== YET3, Endoplasmic reticulum transmembrane protein 3 in Saccharomyces cerevisiae [Q07451] ==

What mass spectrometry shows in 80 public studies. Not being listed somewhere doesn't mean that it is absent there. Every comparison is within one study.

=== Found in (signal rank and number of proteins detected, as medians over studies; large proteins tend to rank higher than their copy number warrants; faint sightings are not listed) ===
meiotic cells; no. 930 of 2600 (1 study)
colonies; no. 960 of 2500 (1 study)
cultured cells; no. 1200 of 3300 (62 studies, middle half 800 to 1400)

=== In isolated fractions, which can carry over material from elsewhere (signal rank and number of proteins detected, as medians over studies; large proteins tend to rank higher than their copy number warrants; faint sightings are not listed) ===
cultured cells, ER membranes, Elo3 immunoisolation; no. 14 of 2100 (1 study)
cultured cells, ER membranes, Rtn1 immunoisolation; no. 34 of 1600 (1 study)
cultured cells, vacuolar membrane; no. 140 of 2600 (1 study)
cultured cells, carbonate-washed membranes; no. 180 of 2900 (1 study)
cultured cells, vacuoles; no. 340 of 2000 (2 studies, 330 to 350)
cultured cells, 6,000 g pellet; no. 500 of 4000 (1 study)
cultured cells, 3,000 g pellet; no. 570 of 3900 (1 study)
cultured cells, mitochondria; no. 540 of 3000 (3 studies, 350 to 810)
cultured cells, 1,000 g pellet; no. 640 of 3900 (1 study)
cultured cells, insoluble fraction; no. 580 of 2800 (1 study)
cultured cells, crude membranes; no. 650 of 3500 (1 study)
cultured cells, 12,000 g pellet; no. 740 of 3600 (1 study)

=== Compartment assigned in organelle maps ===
endoplasmic reticulum; yeast cells

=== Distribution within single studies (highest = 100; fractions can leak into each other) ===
fractions of cultured cells: ER membranes, Rtn1 immunoisolation 100, carbonate-washed membranes 16, crude membranes 6, whole 2
fractions of cultured cells: 100 kDa filter retentate 100, 30 kDa filter retentate 26, 50 kDa filter retentate 8
fractions of cultured cells: 6,000 g pellet 100, 3,000 g pellet 100, 1,000 g pellet 86, 12,000 g pellet 44, down to 78,000 g pellet 1

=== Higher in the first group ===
wild-type Saccharomyces cerevisiae cells grown in SCD medium; tunicamycin (4 h) vs untreated: 2.8x (n=4)
wild-type Saccharomyces cerevisiae cells grown in SCD medium; tunicamycin (4 h) vs untreated, in rpn4 deletion cells: 2x (n=4)
Saccharomyces cerevisiae cells; 37 °C for 60 min vs 25 °C, wild type: 2x (n=3)
Saccharomyces cerevisiae BY4741 cells grown in YPD; 41°C for 4 h vs 25°C, in wild-type: 1.6x (n=3)
high-speed sedimentation fractions of cross-linked lysate of Saccharomyces cerevisiae cells expressing Myc-tagged Tpk3; heat stress (39 C) vs unstressed, supernatant fraction: 1.6x (n=3)
Saccharomyces cerevisiae BY4741 cells; 2 h glycerol at 37°C vs glucose, wild type: 1.8x (n=4)
whole-cell homogenate of Saccharomyces cerevisiae (strain SSY122) cells grown in SCD medium; 2 ug/ml tunicamycin (3 h) vs untreated: 2x (n=3)
mitochondria isolated from Saccharomyces cerevisiae YPH499 cells; 37 °C vs 23 °C in wild type: 1.5x (n=4)

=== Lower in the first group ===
glucose-limited chemostat cultures of Saccharomyces cerevisiae CEN.PK113-7D; two-compartment scale-down system with glucose gradients vs single well-mixed chemostat: 1.5x (n=18)
chromatin fraction of alpha-factor G1-arrested Saccharomyces cerevisiae cells; Zeocin vs untreated, in wild-type cells: 1.7x (n=3)
Saccharomyces cerevisiae cells; 37 °C for 60 min vs 25 °C, Hsf1-depleted Msn2/4-deleted cells: 1.5x (n=3)
Saccharomyces cerevisiae cells; Hsf1 depletion with Msn2/Msn4 deletion vs wild type, at 37 °C for 60 min: 2.8x (n=3)
Saccharomyces cerevisiae cells; Hsf1 depletion with Msn2/Msn4 deletion vs wild type, at 42 °C for 60 min: 4.9x (n=3)
Saccharomyces cerevisiae anchor-away strain cells; Hsf1 depletion with Msn2/Msn4 deletion vs control strain, at 37 °C for 30 min: 1.9x (n=3)
Saccharomyces cerevisiae cells; 2 h recovery vs YPE growth, wild type: 1.6x (n=3)
clarified lysate of Saccharomyces cerevisiae BY4742 cells from log-phase culture; desiccated and rehydrated soluble fraction vs total lysate: 2.7x (n=3)

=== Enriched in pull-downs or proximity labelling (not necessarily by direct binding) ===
cobalt-affinity pull-downs from UV-irradiated Saccharomyces cerevisiae W303 cells; His-Hsc82 pull-down vs untagged strain pull-down: quantified only in His-Hsc82 WT (n=3)
anti-GFP pull-downs from Saccharomyces cerevisiae rho0 cells lacking mitochondrial DNA grown in galactose medium; Hsp78-GFP pull-down vs control pull-down, both in rho0 cells: 2.7x (n=4)
anti-ALFA pull-downs from Saccharomyces cerevisiae cells; ALFA-tagged Lcb1 pull-down vs untagged control pull-down: 11x (n=3)
anti-ALFA pull-downs from Saccharomyces cerevisiae cells; ALFA-tagged Lcb1 lacking transmembrane helix 1 pull-down vs untagged control pull-down: 2.6x (n=3)
anti-V5 pull-downs of V5-Pdr3 from W303 yeast cells vs anti-V5 pull-downs from W303 yeast cells (no V5 tag control); V5-Pdr3 pull-down vs untagged control, both under import stress: 4.1x (n=2)

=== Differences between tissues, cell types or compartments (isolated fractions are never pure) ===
high-speed sedimentation fractions of cross-linked lysate of Saccharomyces cerevisiae cells expressing Myc-tagged Tpk3; pellet vs supernatant fraction, unstressed: 2.4x higher (n=3)
Saccharomyces cerevisiae cells expressing Elo3 bait grown in SCD complete medium; Elo3-isolated ER membranes vs whole cell lysate: 38x higher (n=3)
Saccharomyces cerevisiae cells expressing Rtn1 bait grown in SCD complete medium; Rtn1-isolated ER membranes vs whole cell lysate: 40x higher (n=3)

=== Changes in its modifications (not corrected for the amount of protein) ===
S197 phosphorylation (Q07451): Saccharomyces cerevisiae cells grown in synthetic dextrose complete medium; rapamycin for 1 h vs untreated, in npr1 deletion cells: 1.7x higher (n=3)
S197 phosphorylation (Q07451): Saccharomyces cerevisiae cells grown in SD medium; heat shock vs exponential growth, both untreated: quantified only in heat shock untreated (n=3)